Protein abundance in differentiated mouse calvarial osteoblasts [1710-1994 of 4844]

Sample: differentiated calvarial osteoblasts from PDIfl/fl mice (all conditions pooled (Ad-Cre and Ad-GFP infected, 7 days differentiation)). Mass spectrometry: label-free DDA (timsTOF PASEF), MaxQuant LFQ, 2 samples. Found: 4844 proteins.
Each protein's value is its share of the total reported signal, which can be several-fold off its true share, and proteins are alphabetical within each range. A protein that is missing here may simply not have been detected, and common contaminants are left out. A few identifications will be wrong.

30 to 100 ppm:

| Symbol | Name |
| --- | --- |
| Abcf1 | ATP-binding cassette sub-family F member 1 |
| Acin1 | Apoptotic chromatin condensation inducer in the nucleus |
| Acot2 | Acyl-coenzyme A thioesterase 2, mitochondrial |
| Actl6a | Actin-like protein 6A |
| Ada | Adenosine deaminase |
| Agpat3 | 1-acyl-sn-glycerol-3-phosphate acyltransferase gamma |
| Agps | Alkyldihydroxyacetonephosphate synthase, peroxisomal |
| Aida | Axin interactor, dorsalization-associated protein |
| Akt1s1 | Proline-rich AKT1 substrate 1 |
| Aldh6a1 | Methylmalonate-semialdehyde/malonate-semialdehyde dehydrogenase [acylating], mitochondrial |
| Anapc4 | Anaphase-promoting complex subunit 4 |
| Ankfy1 | Rabankyrin-5 |
| Antxr1 | Anthrax toxin receptor 1 |
| Aqp1 | Aquaporin-1 |
| Arfgap3 | ADP-ribosylation factor GTPase-activating protein 3 |
| Arfgef2 | Brefeldin A-inhibited guanine nucleotide-exchange protein 2 |
| Arih1 | E3 ubiquitin-protein ligase ARIH1 |
| Arl2 | ADP-ribosylation factor-like protein 2 |
| Arsb | Arylsulfatase B |
| Atad3a | ATPase family AAA domain-containing protein 3A |
| Atp5if1 | ATPase inhibitor, mitochondrial |
| Atp5pf | ATP synthase peripheral stalk subunit F6, mitochondrial |
| Atp6v1c1 | V-type proton ATPase subunit C 1 |
| Bak1 | Bcl-2 homologous antagonist/killer |
| Bcat2 | Branched-chain-amino-acid aminotransferase, mitochondrial |
| Bles03 | UPF0696 protein C11orf68 homolog |
| Bmp2k | BMP-2-inducible protein kinase |
| Bri3bp | BRI3-binding protein |
| Brox | BRO1 domain-containing protein BROX |
| Bsg | Basigin |
| Casp3 | Caspase-3 |
| Cavin3 | Caveolae-associated protein 3 |
| Ccdc22 | Coiled-coil domain-containing protein 22 |
| Ccdc88a | Girdin |
| Ccn2 | CCN family member 2 |
| Cda | Cytidine deaminase |
| Cdc16 | Cell division cycle protein 16 homolog |
| Cers2 | Ceramide synthase 2 |
| Cfap36 | Cilia- and flagella-associated protein 36 |
| Chd4 | Chromodomain-helicase-DNA-binding protein 4 |
| Chid1 | Chitinase domain-containing protein 1 |
| Chmp2b | Charged multivesicular body protein 2b |
| Chtop | Chromatin target of PRMT1 protein |
| Cisd1 | CDGSH iron-sulfur domain-containing protein 1 |
| Clptm1l | Lipid scramblase CLPTM1L |
| Cog4 | Conserved oligomeric Golgi complex subunit 4 |
| Col18a1 | Collagen alpha-1(XVIII) chain |
| Copg2 | Coatomer subunit gamma-2 |
| Cpox | Oxygen-dependent coproporphyrinogen-III oxidase, mitochondrial |
| Crkl | Crk-like protein |
| Crot | Peroxisomal carnitine O-octanoyltransferase |
| Cryz | Quinone oxidoreductase |
| Csk | Tyrosine-protein kinase CSK |
| Csnk1a1 | Casein kinase I isoform alpha |
| Csnk1d/Csnk1e | Casein kinase I isoform delta |
| Csnk2a2 | Casein kinase II subunit alpha' |
| Cstf2 | Cleavage stimulation factor subunit 2 |
| Ctsf | Cathepsin F |
| Cul4a | Cullin-4A |
| Cul7 | Cullin-7 |
| Cybc1 | Cytochrome b-245 chaperone 1 |
| Cyrib | CYFIP-related Rac1 interactor B |
| Dag1 | Dystroglycan 1 |
| Dcakd | Dephospho-CoA kinase domain-containing protein |
| Dcps | m7GpppX diphosphatase |
| Ddrgk1 | DDRGK domain-containing protein 1 |
| Derl2 | Derlin-2 |
| Dkc1 | H/ACA ribonucleoprotein complex subunit DKC1 |
| Dnah1 | Dynein axonemal heavy chain 1 |
| Dnajb4 | DnaJ homolog subfamily B member 4 |
| Drg1 | Developmentally-regulated GTP-binding protein 1 |
| Dynlt3 | Dynein light chain Tctex-type 3 |
| Ech1 | Delta(3,5)-Delta(2,4)-dienoyl-CoA isomerase, mitochondrial |
| Ecpas | Proteasome adapter and scaffold protein ECM29 |
| Eea1 | Early endosome antigen 1 |
| Eef1e1 | Eukaryotic translation elongation factor 1 epsilon-1 |
| Ehd3 | EH domain-containing protein 3 |
| Ehd4 | EH domain-containing protein 4 |
| Eif2ak2 | Interferon-induced, double-stranded RNA-activated protein kinase |
| Eif2s3y | Eukaryotic translation initiation factor 2 subunit 3, Y-linked |
| Emc4 | ER membrane protein complex subunit 4 |
| Epha2 | Ephrin type-A receptor 2 |
| Eps15l1 | Epidermal growth factor receptor substrate 15-like 1 |
| Ethe1 | Persulfide dioxygenase ETHE1, mitochondrial |
| Exosc7 | Exosome complex exonuclease RRP42 |
| Fads2 | Acyl-CoA 6-desaturase |
| Fam91a1 | Protein FAM91A1 |
| Fam98a | Protein FAM98A |
| Fhl1 | Four and a half LIM domains protein 1 |
| Fkbp14 | Peptidyl-prolyl cis-trans isomerase FKBP14 |
| Fkbp4 | Peptidyl-prolyl cis-trans isomerase FKBP4 |
| Fkbp8 | Peptidyl-prolyl cis-trans isomerase FKBP8 |
| Fnta | Protein farnesyltransferase/geranylgeranyltransferase type-1 subunit alpha |
| Fuca1 | Tissue alpha-L-fucosidase |
| G3bp2 | Ras GTPase-activating protein-binding protein 2 |
| Get4 | Golgi to ER traffic protein 4 homolog |
| Gipc1 | PDZ domain-containing protein GIPC1 |
| Gja1 | Gap junction alpha-1 protein |
| Gm2a | Ganglioside GM2 activator |
| Gna13 | Guanine nucleotide-binding protein subunit alpha-13 |
| Gnaq | Guanine nucleotide-binding protein G(q) subunit alpha |
| Gnpda1 | Glucosamine-6-phosphate deaminase 1 |
| Gnpda2 | Glucosamine-6-phosphate deaminase 2 |
| Golga2 | Golgin subfamily A member 2 |
| Golga3 | Golgin subfamily A member 3 |
| Gosr2 | Golgi SNAP receptor complex member 2 |
| Gpx8 | Probable glutathione peroxidase 8 |
| Grb10 | Growth factor receptor-bound protein 10 |
| Grb2 | Growth factor receptor-bound protein 2 |
| Grhpr | Glyoxylate reductase/hydroxypyruvate reductase |
| Gsk3b | Glycogen synthase kinase-3 beta |
| H2ax | Histone H2AX |
| Hacd3 | Very-long-chain (3R)-3-hydroxyacyl-CoA dehydratase 3 |
| Hdhd2 | Haloacid dehalogenase-like hydrolase domain-containing protein 2 |
| Hibadh | 3-hydroxyisobutyrate dehydrogenase, mitochondrial |
| Hspa2 | Heat shock-related 70 kDa protein 2 |
| Igf2r | Cation-independent mannose-6-phosphate receptor |
| Ints1 | Integrator complex subunit 1 |
| Isoc2a | Isochorismatase domain-containing protein 2A |
| Itgb5 | Integrin beta-5 |
| Ivd | Isovaleryl-CoA dehydrogenase, mitochondrial |
| Jpt2 | Jupiter microtubule associated homolog 2 |
| Kank2 | KN motif and ankyrin repeat domain-containing protein 2 |
| Kdelr3 | ER lumen protein-retaining receptor 3 |
| Kiaa1671 | Uncharacterized protein KIAA1671 |
| Kif1a | Kinesin-like protein KIF1A |
| Kif2a | Kinesin-like protein KIF2A |
| Kifbp | KIF-binding protein |
| Klc2 | Kinesin light chain 2 |
| Kpna1 | Importin subunit alpha-5 |
| Kpna3 | Importin subunit alpha-4 |
| Limd2 | LIM domain-containing protein 2 |
| Lnpep | Leucyl-cystinyl aminopeptidase |
| Lonp2 | Lon protease homolog 2, peroxisomal |
| Lpcat3 | Lysophospholipid acyltransferase 5 |
| Lrp6/Lrp5 | Low-density lipoprotein receptor-related protein 6 |
| Lss | Lanosterol synthase |
| Luc7l3 | Luc7-like protein 3 |
| Lypla1 | Acyl-protein thioesterase 1 |
| Lypla2 | Acyl-protein thioesterase 2 |
| Lztfl1 | Leucine zipper transcription factor-like protein 1 |
| Man2a1 | Alpha-mannosidase 2 |
| Map3k20 | Mitogen-activated protein kinase kinase kinase 20 |
| Map7d1 | MAP7 domain-containing protein 1 |
| Mavs | Mitochondrial antiviral-signaling protein |
| Mccc1 | Methylcrotonoyl-CoA carboxylase subunit alpha, mitochondrial |
| Mcm7 | DNA replication licensing factor MCM7 |
| Mgst3 | Glutathione S-transferase 3, mitochondrial |
| Minpp1 | Multiple inositol polyphosphate phosphatase 1 |
| Mme | Neprilysin |
| Mmp14 | Matrix metalloproteinase-14 |
| Mmut | Methylmalonyl-CoA mutase, mitochondrial |
| Mpi | Mannose-6-phosphate isomerase |
| Mri1 | Methylthioribose-1-phosphate isomerase |
| Mrpl12 | Large ribosomal subunit protein bL12m |
| Mvk | Mevalonate kinase |
| Myo1b | Unconventional myosin-Ib |
| Napg | Gamma-soluble NSF attachment protein |
| Naxd | ATP-dependent (S)-NAD(P)H-hydrate dehydratase |
| Ndufa3 | NADH dehydrogenase [ubiquinone] 1 alpha subcomplex subunit 3 |
| Ndufs5 | NADH dehydrogenase [ubiquinone] iron-sulfur protein 5 |
| Ndufs7 | NADH dehydrogenase [ubiquinone] iron-sulfur protein 7, mitochondrial |
| Nexn | Nexilin |
| Nif3l1 | NIF3-like protein 1 |
| Nop58 | Nucleolar protein 58 |
| Nploc4 | Nuclear protein localization protein 4 homolog |
| Nras | GTPase NRas |
| Nrdc | Nardilysin |
| Nudt2 | Bis(5'-nucleosyl)-tetraphosphatase [asymmetrical] |
| Nudt5 | ADP-sugar pyrophosphatase |
| Numa1 | Nuclear mitotic apparatus protein 1 |
| Nup155 | Nuclear pore complex protein Nup155 |
| Nxn | Nucleoredoxin |
| Osbp | Oxysterol-binding protein 1 |
| Osbpl11 | Oxysterol-binding protein-related protein 11 |
| P10404 | MLV-related proviral Env polyprotein |
| Pabpn1 | Polyadenylate-binding protein 2 |
| Papss2 | Bifunctional 3'-phosphoadenosine 5'-phosphosulfate synthase 2 |
| Pdcl3 | Phosducin-like protein 3 |
| Pdhx | Pyruvate dehydrogenase protein X component, mitochondrial |
| Pef1 | Peflin |
| Pex14 | Peroxisomal membrane protein PEX14 |
| Pex19 | Peroxisomal biogenesis factor 19 |
| Pfas | Phosphoribosylformylglycinamidine synthase |
| Pggt1b | Geranylgeranyl transferase type-1 subunit beta |
| Pin4 | Peptidyl-prolyl cis-trans isomerase NIMA-interacting 4 |
| Plgrkt | Plasminogen receptor (KT) |
| Pnn | Pinin |
| Ppid | Peptidyl-prolyl cis-trans isomerase D |
| Ppp1cc | Serine/threonine-protein phosphatase PP1-gamma catalytic subunit |
| Ppp1r9b | Neurabin-2 |
| Ppp2r1b | Serine/threonine-protein phosphatase 2A 65 kDa regulatory subunit A beta isoform |
| Ppp3r1 | Calcineurin subunit B type 1 |
| Ppp6c | Serine/threonine-protein phosphatase 6 catalytic subunit |
| Prkaa1 | 5'-AMP-activated protein kinase catalytic subunit alpha-1 |
| Prkca | Protein kinase C alpha type |
| Prkra | Interferon-inducible double-stranded RNA-dependent protein kinase activator A |
| Prmt5 | Protein arginine N-methyltransferase 5 |
| Prpf38b | Pre-mRNA-splicing factor 38B |
| Prpf40a | Pre-mRNA-processing factor 40 homolog A |
| Ptges2 | Prostaglandin E synthase 2 |
| Ptgr2 | Prostaglandin reductase 2 |
| Ptpn23 | Tyrosine-protein phosphatase non-receptor type 23 |
| Qki | KH domain-containing RNA-binding protein QKI |
| Rab23 | Ras-related protein Rab-23 |
| Rab31 | Ras-related protein Rab-31 |
| Rab34 | Ras-related protein Rab-34 |
| Rab5b | Ras-related protein Rab-5B |
| Rab9a | Ras-related protein Rab-9A |
| Rae1 | mRNA export factor |
| Ralgapa1 | Ral GTPase-activating protein subunit alpha-1 |
| Raly | RNA-binding protein Raly |
| Rap2b | Ras-related protein Rap-2b |
| Rcc1 | Regulator of chromosome condensation |
| Rida | 2-iminobutanoate/2-iminopropanoate deaminase |
| Rigi | Antiviral innate immune response receptor RIG-I |
| Rpa1 | Replication protein A 70 kDa DNA-binding subunit |
| Rpl22l1 | Ribosomal protein eL22-like 1 |
| RtcA | RNA 3'-terminal phosphate cyclase |
| Rwdd1 | RWD domain-containing protein 1 |
| Sbds | Ribosome maturation protein SBDS |
| Sdc1 | Syndecan-1 |
| Sdf2l1 | Stromal cell-derived factor 2-like protein 1 |
| Sdf4 | 45 kDa calcium-binding protein |
| Sec62 | Translocation protein SEC62 |
| Sel1l | Protein sel-1 homolog 1 |
| Selenom | Selenoprotein M |
| Serpinf1 | Pigment epithelium-derived factor |
| Sf3b5 | Splicing factor 3B subunit 5 |
| Sf3b6 | Splicing factor 3B subunit 6 |
| Slc30a7 | Zinc transporter 7 |
| Smad2 | Mothers against decapentaplegic homolog 2 |
| Smap1 | Stromal membrane-associated protein 1 |
| Smc1a | Structural maintenance of chromosomes protein 1A |
| Smpd4 | Sphingomyelin phosphodiesterase 4 |
| Snrpa1 | U2 small nuclear ribonucleoprotein A' |
| Snx7 | Sorting nexin-7 |
| Snx9 | Sorting nexin-9 |
| Soat1 | Sterol O-acyltransferase 1 |
| Spart | Spartin |
| Srpra | Signal recognition particle receptor subunit alpha |
| Srsf10 | Serine/arginine-rich splicing factor 10 |
| Ssrp1 | FACT complex subunit SSRP1 |
| Ssu72 | RNA polymerase II subunit A C-terminal domain phosphatase SSU72 |
| Stam2 | Signal transducing adapter molecule 2 |
| Stau1 | Double-stranded RNA-binding protein Staufen homolog 1 |
| Sumf1 | Formylglycine-generating enzyme |
| Sun2 | SUN domain-containing protein 2 |
| Swap70 | Switch-associated protein 70 |
| Syap1 | Synapse-associated protein 1 |
| Tcaf2 | TRPM8 channel-associated factor 2 |
| Tes | Testin |
| Thop1 | Thimet oligopeptidase |
| Timm23 | Mitochondrial import inner membrane translocase subunit Tim23 |
| Timm8a1 | Mitochondrial import inner membrane translocase subunit Tim8 A |
| Tkfc | Triokinase/FMN cyclase |
| Tmed4 | Transmembrane emp24 domain-containing protein 4 |
| Tmem205 | Transmembrane protein 205 |
| Tpr | Nucleoprotein TPR |
| Trappc3 | Trafficking protein particle complex subunit 3 |
| Trnt1 | CCA tRNA nucleotidyltransferase 1, mitochondrial |
| Tsg101 | Tumor susceptibility gene 101 protein |
| Tuba4a | Tubulin alpha-4A chain |
| Tulp3 | Tubby-related protein 3 |
| Uap1 | UDP-N-acetylhexosamine pyrophosphorylase |
| Uba3 | NEDD8-activating enzyme E1 catalytic subunit |
| Uba6 | Ubiquitin-like modifier-activating enzyme 6 |
| Ube2q1 | Ubiquitin-conjugating enzyme E2 Q1 |
| Ube2r2 | Ubiquitin-conjugating enzyme E2 R2 |
| Ubfd1 | Ubiquitin domain-containing protein UBFD1 |
| Ufsp2 | Ufm1-specific protease 2 |
| Uqcrh | Cytochrome b-c1 complex subunit 6, mitochondrial |
| Uqcrq | Cytochrome b-c1 complex subunit 8 |
| Urod | Uroporphyrinogen decarboxylase |
| Usp9x | Ubiquitin carboxyl-terminal hydrolase 9X |
| Vps28 | Vacuolar protein sorting-associated protein 28 homolog |
| Vps37a | Vacuolar protein sorting-associated protein 37A |
| Vps4b | Vacuolar protein sorting-associated protein 4B |
| Wdr6 | tRNA (34-2'-O)-methyltransferase regulator WDR6 |
| Wdr82 | WD repeat-containing protein 82 |
| Xpo4 | Exportin-4 |
| Yap1 | Transcriptional coactivator YAP1 |
| Yif1b | Protein YIF1B |
| Ythdf3 | YTH domain-containing family protein 3 |
| Znrd2 | Protein ZNRD2 |